## Plasmodium falciparum PF3D7_1310000 (ATP synthase subunit O, mitochondrial, putative)

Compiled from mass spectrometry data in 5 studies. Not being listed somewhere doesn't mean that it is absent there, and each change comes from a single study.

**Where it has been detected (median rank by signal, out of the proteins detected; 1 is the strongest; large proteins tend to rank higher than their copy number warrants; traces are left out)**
• gametocytes — rank 410 of 4300 (1 study)
• stage V gametocytes — rank 780 of 2300 (1 study)
• cultured cells — rank 1400 of 3800 (2 studies, 650 to 2100)
• cultured cells (Plasmodium falciparum with Homo sapiens) — rank 1200 of 2500 (1 study)
• asexual blood stage (Plasmodium falciparum with Homo sapiens) — rank 2700 of 5900 (1 study)

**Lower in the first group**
• GD1 knockout vs wild type, day 3 — Plasmodium falciparum gametocytes in cultured human red blood cells — 1.6-fold (n=5)
• GD1 knockout vs wild type, day 5 — Plasmodium falciparum gametocytes in cultured human red blood cells — 1.8-fold (n=5)